Proteins co-immunoprecipitated with ARID1A from mouse embryonic stem cells compared with a rabbit IgG control

ARID1A is a large DNA-binding subunit that defines the canonical BAF form of the SWI/SNF chromatin remodelling complex, which uses the ATPase SMARCA4 to slide and evict nucleosomes. It is one of the most frequently mutated tumour suppressors. Here ARID1A was immunoprecipitated with an antibody from lysates of mouse embryonic stem cells derived from the male E14 line, and the captured proteins were compared with those bound by non-specific rabbit IgG.

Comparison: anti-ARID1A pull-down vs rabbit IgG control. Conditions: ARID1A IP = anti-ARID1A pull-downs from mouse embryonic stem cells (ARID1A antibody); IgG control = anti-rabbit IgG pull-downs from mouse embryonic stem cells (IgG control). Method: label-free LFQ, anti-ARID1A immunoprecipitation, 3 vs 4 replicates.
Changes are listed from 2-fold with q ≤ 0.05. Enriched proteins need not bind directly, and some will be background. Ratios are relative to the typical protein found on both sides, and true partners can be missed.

Of 1611 proteins compared, 36 were enriched.

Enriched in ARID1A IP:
AT-rich interactive domain-containing protein 1A (Arid1a): 6200x, q=1e-07; SWI/SNF-related matrix-associated actin-dependent regulator of chromatin subfamily E member 1 (Smarce1): 930x, q=2e-07; SWI/SNF-related matrix-associated actin-dependent regulator of chromatin subfamily A member 4 (Smarca4): 690x, q=3e-06; SWI/SNF-related matrix-associated actin-dependent regulator of chromatin subfamily B member 1 (Smarcb1): 630x, q=2e-07; Zinc finger protein ubi-d4 (Dpf2): 560x, q=3e-05; SWI/SNF-related matrix-associated actin-dependent regulator of chromatin subfamily D member 1 (Smarcd1): 560x, q=3e-07; SWI/SNF complex subunit SMARCC1 (Smarcc1): 93x, q=3e-07; Histone acetyltransferase p300 (Ep300): 92x, q=3e-06; Actin-like protein 6A (Actl6a): 56x, q=9e-07; Leucine zipper protein 1 (Luzp1): 51x, q=8e-05; TFG protein (Tfg): 39x, q=0.0006; Protein LSM12 (Lsm12): 8.8x, q=0.0002; FMR1-interacting protein NUFIP2 (Nufip2): 8.3x, q=1e-05; Ataxin-2-like protein (Atxn2l): 8.2x, q=3e-05; Probable ATP-dependent RNA helicase DDX6 (Ddx6): 4.5x, q=0.001; Protein FAM98A (Fam98a): 4.5x, q=0.009; Polyadenylate-binding protein 1 (Pabpc1): 4.2x, q=0.0006; Histone H4 (H4c1): 3.9x, q=0.003; Polyadenylate-binding protein (Pabpc4): 3.8x, q=0.003; Putative helicase MOV-10 (Mov10): 3.5x, q=0.0006; Ataxin-2 (Atxn2): 3.5x, q=0.001; DNA topoisomerase 2-alpha (Top2a): 3.1x, q=0.005; LINE-1 type transposase domain-containing protein 1 (L1td1): 2.9x, q=0.01; Golgi reassembly-stacking protein 2 (Gorasp2): 2.6x, q=0.01; Histone H3.3 (H3-3a/H3c2/H3c1/…): 2.6x, q=0.02; Caprin-1 (Caprin1): 2.5x, q=0.03.
Clustered mitochondria protein homolog (Cluh): 2.5x, q=0.02; Histone-arginine methyltransferase CARM1 (Carm1): 2.3x, q=0.02; Methylcytosine dioxygenase TET2 (Tet2): 2.3x, q=0.01.

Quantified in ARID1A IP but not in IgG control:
SWI/SNF complex subunit SMARCC2 (Smarcc2): 3/3 replicates; Zinc finger protein neuro-d4 (Dpf1): 3/3 replicates; B-cell CLL/lymphoma 7 protein family member C (Bcl7c): 3/3 replicates; B-cell CLL/lymphoma 7 protein family member A (Bcl7a): 3/3 replicates; SWI/SNF-related matrix-associated actin-dependent regulator of chromatin subfamily D member 3 (Smarcd3): 3/3 replicates; Pre-mRNA 3'-end-processing factor FIP1 (Fip1l1): 3/3 replicates; Protein SSXT (Ss18): 3/3 replicates.

The most strongly enriched proteins are subunits of the canonical BAF complex: the ATPase SMARCA4, the core subunits SMARCC1, SMARCC2, SMARCB1, SMARCE1 and SMARCD1/SMARCD3, ACTL6A, the BAF-specific DPF1 and DPF2, and BCL7A, BCL7C and SS18. The histone acetyltransferase EP300 is also strongly enriched, which fits a functional link between ARID1A and EP300 at enhancers. The weaker enrichments of cytoplasmic RNA-binding proteins, such as ATXN2, ATXN2L, DDX6, PABPC1 and CAPRIN1, may reflect non-specific binding rather than true partners.